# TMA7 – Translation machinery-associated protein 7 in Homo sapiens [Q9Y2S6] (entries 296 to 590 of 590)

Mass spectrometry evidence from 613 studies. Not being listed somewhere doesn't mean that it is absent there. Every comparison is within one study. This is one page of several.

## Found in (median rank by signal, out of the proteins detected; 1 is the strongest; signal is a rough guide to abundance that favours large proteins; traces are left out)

- differentiated neural progenitor cells [rank 2600 of 5900 (1 study)]
- A549 cells [rank 2700 of 6400 (15 studies, middle half 2100 to 3100)]
- MDA-MB-468 cells [rank 2800 of 6700 (3 studies, 1700 to 4000)]
- dermal microvascular endothelial cells [rank 2700 of 6500 (1 study)]
- CD4+ CAR-T cells [rank 2400 of 5100 (1 study)]
- SKOV3-IP1 cells [rank 2700 of 6300 (1 study)]
- Calu-3 cells (Homo sapiens with Severe acute respiratory syndrome coronavirus 2) [rank 2900 of 7400 (3 studies, 2000 to 3600)]
- HPAC cells [rank 1700 of 2400 (1 study)]
- MOLT-4 cells [rank 2400 of 5000 (1 study)]
- patient-derived glioblastoma cells [rank 2200 of 4100 (1 study)]
- astrocytes (Homo sapiens with Human immunodeficiency virus 1 with Severe acute respiratory syndrome coronavirus 2) [rank 2600 of 5600 (1 study)]
- HT-1080 cells [rank 3100 of 8200 (3 studies, 970 to 4400)]
- SK-N-SH cells (Homo sapiens with West Nile virus) [rank 2000 of 3200 (1 study)]
- BT-20 cells [rank 2700 of 6000 (2 studies, 1900 to 3600)]
- breast tumor [rank 2700 of 5800 (2 studies, 2200 to 3100)]
- nasal epithelium ALI culture [rank 2300 of 4300 (1 study)]
- Calu-3 cells [rank 3000 of 7400 (2 studies, 2600 to 3500)]
- peripheral blood AML blasts [rank 2600 of 5500 (1 study)]
- 1321N1 cells [rank 3700 of 11000 (1 study)]
- brainstem organoids [rank 2000 of 3000 (1 study)]
- transplanted colon organoids [rank 2500 of 4700 (1 study)]
- SK-N-SH cells (Homo sapiens with Japanese encephalitis virus) [rank 2100 of 3200 (1 study)]
- brain microvascular endothelial cells [rank 2600 of 5100 (4 studies, 680 to 3700)]
- ARPE-19 cells [rank 3000 of 6600 (2 studies, 780 to 5200)]
- astrocytes [rank 2800 of 5600 (1 study)]
- iPSC-derived astrocytes [rank 3100 of 6900 (3 studies, 2200 to 3800)]
- nasal epithelium ALI culture (Homo sapiens with Severe acute respiratory syndrome coronavirus 2) [rank 2400 of 4300 (1 study)]
- hepatocytes [rank 2200 of 3500 (1 study)]
- skin-derived mast cells [rank 2400 of 4100 (1 study)]
- right atrium [rank 2700 of 5200 (2 studies, 2200 to 3200)]
- OKF6/TERT1 cells [rank 2400 of 4100 (1 study)]
- THP-1 cells (Homo sapiens with Mycobacterium marinum) [rank 2100 of 3100 (1 study)]
- SK-N-SH cells [rank 2200 of 3300 (1 study)]
- MRC-5 cells [rank 2900 of 5900 (1 study)]
- HFFF2 cells [rank 3100 of 6700 (1 study)]
- T2 cells [rank 2600 of 4700 (1 study)]
- HPAF-II cells [rank 2700 of 4900 (1 study)]
- NB1 cells [rank 3100 of 6700 (1 study)]
- MRC-5 cells (Homo sapiens with Simian adenovirus Y25 with Severe acute respiratory syndrome coronavirus 2) [rank 2900 of 5900 (1 study)]
- Huh7 cells (Homo sapiens with MERS coronavirus) [rank 3200 of 6900 (1 study)]
- A549 cells (Homo sapiens with Influenza A virus) [rank 3600 of 8600 (3 studies, 2100 to 4000)]
- SUP-T1 cells [rank 2200 of 3100 (1 study)]
- colon [rank 2600 of 4400 (3 studies, 1800 to 2800)]
- kidney tubular epithelial cells [rank 3700 of 9200 (1 study)]
- NBL-S cells [rank 2400 of 3900 (1 study)]
- HSC-6 cells [rank 2200 of 3200 (1 study)]
- placental villi (Homo sapiens with Zika virus) [rank 2200 of 3200 (1 study)]
- iPSC-derived cardioids [rank 2700 of 4600 (1 study)]
- heart [rank 2600 of 4200 (1 study)]
- colorectal tumor [rank 2500 of 4000 (1 study)]
- RH36 cells [rank 2600 of 4300 (1 study)]
- HFFF-TERT fibroblasts [rank 3300 of 6900 (2 studies, 3200 to 3400)]
- HFFF-TERT fibroblasts (Homo sapiens with Vaccinia virus) [rank 3400 of 6900 (2 studies, 3300 to 3400)]
- C-28/I2 cells [rank 2500 of 3800 (1 study)]
- thyroid gland [rank 2600 of 4000 (1 study)]
- cerebral organoids [rank 3500 of 7700 (2 studies, 3000 to 4000)]
- T-ALL cells [rank 3500 of 7500 (1 study)]
- bronchial epithelial cells [rank 2400 of 3600 (2 studies, 1200 to 3700)]
- valve interstitial cells [rank 3600 of 7600 (1 study)]
- cancer cell lines [rank 3400 of 6900 (2 studies, 2500 to 4300)]
- iPSC-derived neural cells [rank 3700 of 8300 (1 study)]
- bronchial epithelial cells (Homo sapiens with Severe acute respiratory syndrome coronavirus 2) [rank 3000 of 5400 (1 study)]
- proximal tubular epithelial cells [rank 3300 of 6400 (1 study)]
- cholangiocytes [rank 3600 of 7500 (1 study)]
- glioblastoma cells [rank 3600 of 7200 (3 studies, 2000 to 6600)]
- HFFF2 cells (Homo sapiens with Human betaherpesvirus 5) [rank 3500 of 6800 (1 study)]
- VL-17A cells [rank 3300 of 6100 (1 study)]
- A549 cells (Homo sapiens with Human adenovirus C serotype 5) [rank 3200 of 5600 (1 study)]
- HFFF-TERT fibroblasts (Homo sapiens with Human betaherpesvirus 5) [rank 3800 of 7800 (1 study)]
- prefrontal cortex [rank 4000 of 8500 (1 study)]
- bronchial epithelial cells (Homo sapiens with Severe acute respiratory syndrome-related coronavirus) [rank 3200 of 5400 (1 study)]
- OV231 cells [rank 3700 of 7200 (1 study)]
- Hs 578T cells [rank 3300 of 5600 (2 studies, 2600 to 4000)]
- skin tumor [rank 3500 of 6500 (1 study)]
- TT cells [rank 4000 of 8100 (1 study)]
- left atrium [rank 3200 of 5300 (1 study)]
- medulloblastoma [rank 3800 of 7200 (1 study)]
- brain [rank 3600 of 6300 (1 study)]
- high-grade glioma [rank 3100 of 4600 (1 study)]
- metastatic pancreatic ductal adenocarcinoma tumor [rank 3900 of 7000 (1 study)]
- renal proximal tubular epithelial cells (Homo sapiens with BK polyomavirus) [rank 4000 of 7500 (1 study)]
- retinal pigment epithelium [rank 3900 of 7100 (1 study)]
- cultured breast cell line [rank 3900 of 6900 (1 study)]
- LP-1 cells [rank 4300 of 8100 (1 study)]
- fibroblasts (Homo sapiens with Murine respirovirus) [rank 4000 of 7300 (1 study)]
- testis [rank 3700 of 5700 (1 study)]
- bladder cancer cell lines [rank 3400 of 4900 (1 study)]
- SW1463 cells [rank 4500 of 8600 (1 study)]
- KYSE-270 cells [rank 4400 of 8300 (1 study)]
- induced hepatocytes [rank 3700 of 5900 (1 study)]
- NALM-6 cells [rank 4400 of 8100 (1 study)]
- TEX cells [rank 4100 of 6800 (1 study)]
- kidney cortex [rank 3900 of 6200 (1 study)]
- thoracic aorta [rank 4100 of 6800 (1 study)]
- renal proximal tubular epithelial cells [rank 4400 of 7500 (1 study)]
- OVCAR-8 cells [rank 4200 of 6600 (1 study)]
- pleura [rank 3900 of 5500 (1 study)]
- SNU-C5 cells [rank 4600 of 8000 (1 study)]
- COR-L24 cells [rank 4800 of 8500 (1 study)]
- LNCaP AI cells [rank 4300 of 6700 (1 study)]
- foreskin fibroblasts [rank 4500 of 7200 (1 study)]
- GAMG cells [rank 4300 of 6600 (1 study)]
- SNU-C5 cells (Homo sapiens with Escherichia coli) [rank 5100 of 9100 (1 study)]
- intestinal organoid monolayers (Homo sapiens with microbial community) [rank 4200 of 6300 (1 study)]
- urothelial cells [rank 4700 of 7500 (1 study)]
- THP-1 macrophages (Homo sapiens with Vaccinia virus) [rank 4800 of 7200 (1 study)]
- GSC456 glioblastoma stem cells [rank 4700 of 7000 (1 study)]
- iPSC-derived retinal pigment epithelium [rank 5000 of 7600 (1 study)]
- 1BR3-hTERT cells [rank 5100 of 7400 (1 study)]
- KBM-7 cells [rank 5200 of 7500 (1 study)]

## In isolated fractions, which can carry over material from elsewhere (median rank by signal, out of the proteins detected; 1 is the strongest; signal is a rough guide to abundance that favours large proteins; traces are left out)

- UL3 cells, acid-soluble proteins [rank 35 of 340 (1 study)]
- MDA-MB-231 cells, nucleus [rank 190 of 4600 (1 study)]
- stomach, ultrafiltrate fraction (<10 kDa) [rank 61 of 410 (1 study)]
- KBM-7 cells, chromatin [rank 200 of 3200 (1 study)]
- MDA-MB-231 cells, perchloric acid-soluble fraction [rank 85 of 540 (1 study)]
- stomach, ultrafiltrate below 10 kDa [rank 170 of 1700 (1 study)]
- SU-DHL-5 cells, chromatin [rank 260 of 3400 (1 study)]
- MDA-MB-231 cells, cytosol [rank 350 of 4200 (1 study)]
- circulating angiogenic cells, culture medium [rank 220 of 1100 (1 study)]
- neutrophils, neutrophil extracellular traps [rank 180 of 640 (1 study)]
- HEK293 cells, culture medium [rank 370 of 2500 (1 study)]
- BLaER1 cells, chromatin [rank 530 of 4800 (1 study)]
- HEK293F cells, cytoplasm [rank 670 of 5700 (1 study)]
- HEK293 cells, nucleoplasm [rank 590 of 3400 (1 study)]
- 3D bone model, culture medium [rank 540 of 2300 (1 study)]
- hippocampus, lysis buffer extract [rank 760 of 4300 (1 study)]
- HAP1 cells, nucleus [rank 620 of 2400 (1 study)]
- retina, lysis buffer extract [rank 840 of 4400 (1 study)]
- retina, RIPA buffer extract [rank 930 of 4600 (1 study)]
- mesenchymal stromal cells, extracellular vesicles [rank 650 of 2200 (1 study)]
- hippocampus, RIPA buffer extract [rank 900 of 4200 (1 study)]
- A549 cells, early endosomes (Homo sapiens with Influenza A virus) [rank 1200 of 7400 (1 study)]
- foreskin fibroblasts, cytoplasm [rank 1300 of 5900 (1 study)]
- engineered vascular tissue, soluble extract [rank 1700 of 8100 (1 study)]
- A549 cells, late endosomes (Homo sapiens with Influenza A virus) [rank 2000 of 7200 (1 study)]

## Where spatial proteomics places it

- cytosol [NCI-H1975 cells]
- nucleus [Flp-In 293 cells]
- chromatin [THP-1 cells]
- ribosome [CFBE41o- cells]

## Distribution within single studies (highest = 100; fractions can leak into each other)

- haematopoietic and lymphoid cancer cell lines 100, large intestine cancer cell lines 34, stomach cancer cell lines 28, skin cancer cell lines 27, down to upper aerodigestive tract cancer cell lines 12
- CAL-51 cells 100, MCF7 cells 67, T47D cells 64, HCC1419 cells 55, down to BT-20 cells 37
- induced pluripotent stem cells 100, embryoid bodies 95, foreskin fibroblasts 39
- HT-29 cells 100, induced pluripotent stem cells 36, RKO cells 32
- SIG-M5 cells 100, PL-21 cells 87, Mono-Mac-6 cells 67, U-937 cells 64, down to HL-60 cells 19
- SK-MEL-3 cells 100, G-361 cells 99, SH-4 cells 85, RPMI-7951 cells 61, down to SK-MEL-1 cells 39
- COG-LL-332h cells 100, RPMI-8402 cells 87, MOLT-4 cells 80, ALL-SIL cells 79, down to HPB-ALL cells 30
- TT cells 100, KYSE-270 cells 73, COR-L24 cells 69, SU.86.86 cells 25
- Jurkat cells 100, HEK293T cells 97, SK-N-AS cells 46, CAL-33 cells 34
- Huh7 cells 100, HuH-6 cells 83, HuH-1 cells 81, PLC/PRF/5 cells 78, down to SNU-387 cells 14
- LPS141 cells 100, SK-MEL-147 cells 85, NCI-H2030 cells 84, NCI-H1975 cells 60, down to K562 cells 27
- colorectal cancer cell lines culture medium 100, lung cancer cell lines culture medium 74, pancreatic cancer cell lines culture medium 59, cancer-associated fibroblasts culture medium 54
- Huh7 cells 100, Huh-6 cells 83, HuH-1 cells 81, PLC/PRF/5 cells 78, down to SNU-387 cells 13
- NCI-H23 cells culture medium 100, NCI-H1975 cells culture medium 63, NCI-H1437 cells culture medium 42
- SH-SY5Y cells 100, NLF cells 66, NBL-S cells 49
- GIN28 cells 100, GIN8 cells 75, GIN31 cells 67, astrocytes 25
- MDA-MB-231 cells 100, BT-549 cells 72, MCF10A cells 44

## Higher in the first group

- 22Rv1 prostate cancer cells vs benign RWPE-1 cells, both in MEM — human 22Rv1 prostate cancer cells vs human RWPE-1 benign prostate epithelial cells — 2.9× (n=3)
- CR-1-31-B (10 nM, 36 h) vs DMSO — human A375 melanoma cells — 1.9× (n=4)
- PR8 wild-type influenza A virus infection vs mock — human A549 cells — 1.5× (n=6)
- Crohn's disease affected area vs control — ascending colon biopsies from pediatric patients — 1.8× (n=32)
- SARS-CoV-2 infection vs mock — primary human brain astrocytes cultured from healthy cortical tissue — 1.6× (n=3)
- paraquat (100 µM, 24 h) vs untreated — primary human brain microvascular endothelial cells — quantified only in paraquat (n=3)
- triple-negative breast tumor vs matched adjacent non-tumor tissue — surgically resected breast tissue from patients with triple-negative breast cancer — 3.1× (n=9)
- BT-549 triple-negative breast cancer cells vs non-tumorigenic MCF-10A cells — human BT-549 breast cancer cells vs human MCF-10A breast epithelial cells — 1.6× (n=9)
- SARS-CoV-2 infection (24 h) vs mock — human Calu-3 cells — 1.7× (n=3)
- STIL vs FOXJ1-negative epithelium — laser-microdissected epithelial cells from human fallopian tube lesions and high-grade serous carcinoma — 1.6× (n=8)
- 5 µM FRB44 vs untreated — patient-derived GNS166 glioma stem cells cultured as adherent neural stem cell cultures — 2.1× (n=4)
- 5 µM FRB56 vs untreated — patient-derived GNS166 glioma stem cells cultured as adherent neural stem cell cultures — 2.2× (n=4)
- MRPS27 knockout vs wild type — human HEK293 cells — 1.7× (n=4)
- TSPAN2 overexpression vs CD63 overexpression — extracellular vesicles from human HEK-293T cells — 1.6× (n=3)
- PNPLA3-I148M vs wild-type PNPLA3, both treated with oleic acid for 16 h — human Hep3B hepatoma cells with endogenous PNPLA3 (HiBiT-tagged) — 1.4× (n=8)
- 100 nM PTN vs untreated — human iPSC-derived microglia-like cells — 1.8× (n=4)
- 1000 nM PTN vs untreated — human iPSC-derived microglia-like cells — 1.8× (n=4)
- day 4 of differentiation vs day 0 iPSCs — human Ff-I01 iPSCs differentiated into hepatocyte-like cells in 2D culture — 1.5× (n=2)
- LNCaP prostate cancer cells vs benign RWPE-1 cells, both in MEM — human LNCaP prostate cancer cells vs human RWPE-1 benign prostate epithelial cells — 1.8× (n=3)
- lung adenocarcinoma vs matched adjacent normal lung — surgically resected lung tissue from lung adenocarcinoma patients — 1.7× (n=22)
- co-culture with neural progenitor cells vs spheroids alone — human MCF-7 breast cancer cells FACS-sorted from 3D spheroids — 1.3× (n=4)
- palbociclib (7 days) vs DMSO — serum-free culture medium of human MDA-MB-231 breast cancer cells — 1.8× (n=3)
- MDA-MB-231 triple-negative breast cancer cells vs non-tumorigenic MCF-10A cells — human MDA-MB-231 breast cancer cells vs human MCF-10A breast epithelial cells — 2.2× (n=9)
- formalin-fixed paraffin-embedded vs fresh frozen preservation — WHO grade I meningioma tumour tissue from patients — 2.3× (n=8)
- wild-type COX4I1 cDNA vs empty vector — mitochondria isolated from COX4I1-knockout human MOLM-13 leukemia cells — 1.6× (n=3)
- sotorasib (3 days) vs DMSO — human pancreatic ductal adenocarcinoma cells — 1.7× (n=3)
- PC3 prostate cancer cells vs benign RWPE-1 cells, both in MEM — human PC3 prostate cancer cells vs human RWPE-1 benign prostate epithelial cells — 2.2× (n=3)
- 48 h after enzymatic dissociation vs undissociated monolayer — human induced pluripotent stem cell-derived retinal pigment epithelium monolayers — 1.4× (n=3)
- 10 µM TBBPA vs DMSO (8 days) — in vitro differentiated human SGBS adipocytes — 1.6× (n=4)

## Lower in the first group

- gemcitabine (20 nM, 24 h) vs untreated — human A375 melanoma cells — 2× (n=3)
- influenza A virus infection (18 h) vs mock — human A549 cells — 3.1× (n=3)
- cisplatin vs dimethylformamide vehicle — human A549 lung carcinoma cells — 2× (n=5)
- shRPL3 with RPL3L expression vs parental RPL3-expressing cells, both with doxycycline for 8 days — human AC16 cardiomyocyte cell line cells — 2.1× (n=3)
- osteogenic induction for 14 days vs growth medium (day 0), mock control cells — human ASC/TERT1 adipose-derived mesenchymal stem cells carrying an empty vector — 1.8× (n=3)
- EBV infection (2 days) vs uninfected — primary B cells isolated from human peripheral blood and cultured — 1.6× (n=3)
- EBV infection (4 days) vs uninfected — primary B cells isolated from human peripheral blood and cultured — 3.2× (n=3)
- EBV infection (7 days) vs uninfected — primary B cells isolated from human peripheral blood and cultured — 3.6× (n=3)
- EBV infection (14 days) vs uninfected — primary B cells isolated from human peripheral blood and cultured — 3.4× (n=3)
- EBV infection (28 days) vs uninfected — primary B cells isolated from human peripheral blood and cultured — 3.2× (n=3)
- ancestral SARS-CoV-2 (7 days) vs UV-inactivated ancestral virus — human Calu-3 lung adenocarcinoma cells — 1.5× (n=3)
- ancestral SARS-CoV-2 (7 days) vs not infected — human Calu-3 lung adenocarcinoma cells — 1.8× (n=3)
- alpha variant SARS-CoV-2 (7 days) vs not infected — human Calu-3 lung adenocarcinoma cells — 2.4× (n=3)
- differentiated cells vs stem cells — differentiated epithelial cells of human colon organoids grown in vitro vs stem cells of human colon organoids grown in vitro — 1.8× (n=3)
- interferon gamma (600 ng/ml, 48 h) vs DMSO vehicle control — colorectal cancer patient-derived organoid cells expanded in culture — 1.8× (n=3)
- PIM3 overexpression vs empty vector control — stably transduced human cultured cells — 11× (n=3)
- STM METTL3 inhibitor vs DMSO — cultured human cells — 1.3× (n=4)
- LIN28B siRNA vs non-targeting control siRNA — human Daoy medulloblastoma cells — 1.6× (n=3)
- WEHI-092 (10 µM, 6 h) vs DMSO — human DLD-1 colorectal cancer cells — 1.9× (n=5)
- WEHI-092 (6 h) vs DMSO — human DLD-1 colorectal adenocarcinoma cells — 1.9× (n=5)
- toxic epidermal necrolysis vs healthy skin — pan-cytokeratin-positive keratinocytes laser-microdissected from FFPE skin biopsies of people — 1.7× (n=5)
- USP18 knockout vs wild type, both treated with IFN — human HAP1 cells — 1.6× (n=3)
- IFNα2a vs untreated, in USP18 knockout — human HAP1 cells — 1.8× (n=3)
- BI03058451 (1 µM, 24 h) vs DMSO — human HEK293 cells — 2.9× (n=3)
- cycloheximide (100 µg/ml, 24 h) vs DMSO — human HEK293 cells — 1.5× (n=3)
- CC-885 (1 µM, 24 h) vs DMSO — human HEK293 cells — 3× (n=3)
- NDUFS2 knockout vs wild type — human HEK293T cells — 1.5× (n=3)
- ATP5PD knockout vs wild type — human HEK293T cells — 1.5× (n=3)
- Torin2 (24 h) vs DMSO — human HMC3 microglial cells — 1.5× (n=3)
- LYN knockout vs wild type — secreted proteins in serum-free conditioned medium of human HS-5 bone marrow stromal cells — quantified only in LYN WT (n=3)
- PHD2 and GSTP1 double knockout vs control — human HT29 colorectal cancer cells — 3.1× (n=3)
- MERS-CoV infection (24 h) vs mock — human Huh7 hepatoma cells — 1.3× (n=3)
- serum starvation (0.01% FBS, 1 day) vs complete medium — proliferative early-passage human IMR90 lung fibroblasts — 3.6× (n=3)
- induced hepatocytes vs iPSCs, both control — induced hepatocytes differentiated from human iPSCs in culture vs human induced pluripotent stem cells — 1.7× (n=5)
- Ngn2-induced neurons (18 days) vs hiPSCs — human hiPSC-derived Ngn2-induced neurons vs human hiPSCs — 2.1× (n=2)
- day 2 vs day 0 of neuronal differentiation — H9 human embryonic stem cells differentiating into induced neurons by NGN2 induction — 1.4× (n=2)
- day 6 vs day 0 of neuronal differentiation — H9 human embryonic stem cells differentiating into induced neurons by NGN2 induction — 1.4× (n=2)
- day 8 vs day 0 of neuronal differentiation — H9 human embryonic stem cells differentiating into induced neurons by NGN2 induction — 1.6× (n=2)
- day 10 vs day 0 of neuronal differentiation — H9 human embryonic stem cells differentiating into induced neurons by NGN2 induction — 1.6× (n=2)
- day 12 vs day 0 of neuronal differentiation — H9 human embryonic stem cells differentiating into induced neurons by NGN2 induction — 1.8× (n=2)
- day 7 of neuronal induction vs undifferentiated iPSCs — human iPSC-derived cells carrying doxycycline-inducible NGN2, cultured feeder-free — 3.2× (n=3)
- day 14 of neuronal induction vs undifferentiated iPSCs — human iPSC-derived cells carrying doxycycline-inducible NGN2, cultured feeder-free — 2.5× (n=3)
- JC polyomavirus infection (day 28) vs mock infection — small extracellular vesicles from the supernatant of human iPSC-derived astrocytes — 2× (n=4)
- pro-fibrotic conditions (no bFGF, higher seeding density) vs control (bFGF) — decellularized extracellular matrix deposited by iPSC-derived cardiac fibroblasts — 3.4× (n=3)
- day 17 of differentiation vs day 0 — human induced pluripotent stem cells differentiated into keratinocytes in culture — 1.5× (n=5)
- day 10 of neuronal differentiation vs undifferentiated iPSCs — human KOLF2.1J iPSCs differentiated into neurons in culture — quantified only in day 0 (n=5)
- day 14 of neuronal differentiation vs undifferentiated iPSCs — human KOLF2.1J iPSCs differentiated into neurons in culture — quantified only in day 0 (n=5)
- day 21 of neuronal differentiation vs undifferentiated iPSCs — human KOLF2.1J iPSCs differentiated into neurons in culture — quantified only in day 0 (n=5)
- day 7 of differentiation vs day 0 iPSCs — human Ff-I01 iPSCs differentiated into hepatocyte-like cells in 2D culture — 1.8× (n=3)
- day 13 of differentiation vs day 0 iPSCs — human Ff-I01 iPSCs differentiated into hepatocyte-like cells in 2D culture — 1.4× (n=3)
- day 17 of differentiation vs day 0 iPSCs — human Ff-I01 iPSCs differentiated into hepatocyte-like cells in 2D culture — 3.7× (n=2)
- day 21 of differentiation vs day 0 iPSCs — human Ff-I01 iPSCs differentiated into hepatocyte-like cells in 2D culture — 1.7× (n=3)
- chronic BRAF-inhibitor resistant vs parental, both DMSO-treated — human K029A melanoma cells — 1.4× (n=3)
- LIN28A overexpression vs empty vector — human K562 cells stably transduced with a lentiviral vector — 1.4× (n=3)
- differentiation day 3 (72 h) vs proliferating myoblasts (day -1) — immortalized human KM155C25 skeletal muscle satellite cells — 1.4× (n=3)
- differentiation day 4 (96 h) vs proliferating myoblasts (day -1) — immortalized human KM155C25 skeletal muscle satellite cells — 1.7× (n=3)
- day 15 of differentiation vs day 0, wild type — human LUHMES cells differentiated towards neurons in culture — 2.3× (n=3)
- large cell neuroendocrine carcinoma vs adenocarcinoma — early-stage non-small cell lung cancer tumours — 1.4× (n=10)
- palbociclib (7 days) vs DMSO, in serum-containing medium — human MDA-MB-231 breast cancer cells — 1.5× (n=2)
- doxycycline-induced EWSR1-FLI1 knockdown vs untreated — human MHH-ES-1 Ewing sarcoma cells with doxycycline-inducible EWSR1-FLI1 shRNA — 2.5× (n=3)
- JPH203 vs untreated — human MIA PaCa-2 pancreatic cancer cells — 1.8× (n=3)
- COX4I1 sgRNA vs control sgRNA — mitochondria isolated from human MOLM-13 Cas9-expressing leukemia cells — 1.6× (n=3)
- IFN-γ (48 h) vs no IFN-γ, both with negative control siRNA — human NCI-H1944 lung adenocarcinoma cells — 2.2× (n=3)
- IFN-γ (48 h) vs no IFN-γ, both with PTP4A1 siRNA — human NCI-H1944 lung adenocarcinoma cells — 2.1× (n=3)
- day 21 neural stem cells vs day 0 iPSCs — 3D neural stem cell spheroids derived from human SBAD2 iPSCs by neural induction vs human SBAD2 induced pluripotent stem cells — 1.8× (n=5)
- 500 nM brequinar (7 days) vs DMSO — human PaTu-8902 pancreatic cancer cells — 2.3× (n=3)
- 5 uM brequinar (7 days) vs DMSO — human PaTu-8902 pancreatic cancer cells — 2.4× (n=3)
- doxycycline-induced EWSR1-FLI1 knockdown vs untreated — human RD-ES Ewing sarcoma cells with doxycycline-inducible EWSR1-FLI1 shRNA — 1.5× (n=3)
- palbociclib 6 days vs 2 days — human RPE1 cells arrested in G1 with palbociclib — 1.4× (n=3)
- KSFM vs MEM culture medium in RWPE-1 cells — human RWPE-1 benign prostate epithelial cells — 1.5× (n=3)
- FT671 vs DMSO, undifferentiated — human SH-SY5Y neuroblastoma cells — 1.8× (n=3)
- retinoic acid in 10% FBS for 6 days vs undifferentiated — human SH-SY5Y neuroblastoma cells — 2.9× (n=3)
- retinoic acid then retinoic acid plus TPA in 10% FBS for 6 days vs undifferentiated — human SH-SY5Y neuroblastoma cells — 2.7× (n=3)
- retinoic acid in 3% FBS for 6 days vs undifferentiated — human SH-SY5Y neuroblastoma cells — 2.1× (n=3)
- doxycycline-induced EWSR1-FLI1 knockdown vs untreated — human SK-ES-1 Ewing sarcoma cells with doxycycline-inducible EWSR1-FLI1 shRNA — 1.5× (n=3)
- DOT1L inhibitor plus EZH2 inhibitor vs DMSO — human SU-DHL-6 diffuse large B cell lymphoma cells — 1.6× (n=4)
- FB23-2 (8 µM, 24 h) vs DMSO — patient-derived SU-DIPGXIII diffuse midline glioma cells — 1.6× (n=3)
- Pladienolide B (1.5 nM, 48 h) vs untreated — human SW620 colorectal adenocarcinoma cells — 1.4× (n=3)
- day 60 vs day 40 — intact dorsal forebrain-enriched telencephalic organoids grown from human H9 embryonic stem cells — 1.4× (n=3)
- temozolomide for 3 days vs untreated — human U251 glioblastoma cells under continuous temozolomide treatment — 1.8× (n=5)
- temozolomide for 6 days vs untreated — human U251 glioblastoma cells under continuous temozolomide treatment — 1.5× (n=5)
- TNF plus Smac mimetic plus IDN-6556 (3 h) vs untreated — culture supernatant of human U937 cells — 4.2× (n=4)
- DON vs untreated — human U937 promonocytic cells — 1.3× (n=3)
- DON plus prostratin vs untreated — human U937 promonocytic cells — 1.3× (n=3)
- 100 mM ethanol for 48 h vs untreated — human VL-17A cells (HepG2 derivative overexpressing alcohol dehydrogenase and CYP2E1) — 1.5× (n=5)

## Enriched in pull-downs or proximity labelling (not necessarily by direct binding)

- AMP-Rlig1 pull-down vs bead control, unstressed cells — pull-downs with recombinant AMP-Rlig1 from lysates of human HEK293 Rlig1-knockout cells vs pull-downs with beads alone from lysates of human HEK293 Rlig1-knockout cells — 9.2× (n=3)
- organic solvent extraction followed by Ti4+-IMAC capture vs total cell lysate — human 293T cells — 14× (n=3)
- organic solvent extraction of cross-linked nucleic acid-protein complexes vs total cell lysate — human 293T cells — 6.5× (n=3)
- GFP-WDFY2 pull-down vs GFP alone — GFP-Trap pull-downs from human hTERT-RPE1 cells stably expressing GFP-WDFY2 vs GFP-Trap pull-downs from human hTERT-RPE1 cells stably expressing GFP — 2× (n=3)
- double-stranded ISD vs single-stranded ISD DNA — nucleic acid affinity pull-downs from lysates of human THP-1 cells — quantified only in dsISD DNA (n=3)
- RNA:ISD hybrid vs single-stranded ISD DNA — nucleic acid affinity pull-downs from lysates of human THP-1 cells — quantified only in RNA:DNA hybrid (n=3)

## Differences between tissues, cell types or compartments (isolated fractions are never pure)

- embryonal carcinoma cells vs foreskin fibroblasts — Homo sapiens — quantified only in EC cells (n=3)
- late vs early endosomes, infected without amphotericin B — Homo sapiens A549 cells — 1.7× lower (n=3)
- CAF secretome vs colorectal cancer cell secretome — Homo sapiens culture medium — 1.4× lower (n=9)
- nucleus vs cytosol, resting cells — Homo sapiens CD4+ T cells — 2× lower (n=3)
- embryonic stem cells vs foreskin fibroblasts — Homo sapiens — quantified only in hESCs (n=3)
- fibroblasts vs iPSCs — Homo sapiens — 2.5× lower (n=3)
- nuclear vs cytoplasmic fraction, mock-infected — Homo sapiens foreskin fibroblasts — 15× lower (n=3)
- nuclear fraction vs cytoplasmic fraction — Homo sapiens HEK293F cells — 3.9× lower (n=4)
- HT-29 cells vs iPSCs — Homo sapiens — 2.3× higher (n=3)
- monocytes vs CD8+ T cells — Homo sapiens — 2.4× lower (n=4)
- nucleus vs cytosol — human neural stem cells — 2.5× higher (n=4)
- hSYN1::dTomato+ neurons vs SOX2::EGFP+ progenitors at day 60 — Homo sapiens — 1.4× lower (n=3)
- hSYN1::dTomato+ neurons vs SOX2::EGFP+ progenitors at day 90 — Homo sapiens — 1.4× lower (n=3)
- hSYN1::dTomato+ neurons vs SOX2::EGFP+ progenitors at day 120 — Homo sapiens — 1.4× lower (n=3)
- islets vs exocrine tissue, non-pregnant — Homo sapiens — 1.6× lower (n=6)
- PC3 vs 22RV1 cells, both vehicle controls in full medium — Homo sapiens — 4.5× lower (n=2)
- skull vs pelvis — Homo sapiens — 1.7× lower (n=15)
- skull vs vertebra — Homo sapiens — 1.9× lower (n=15)

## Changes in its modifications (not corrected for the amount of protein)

- K13 acetylation (Q9Y2S6): MS-275 (3 µM, 24 h) vs untreated — human HAP1 cells — 3.1× higher (n=3)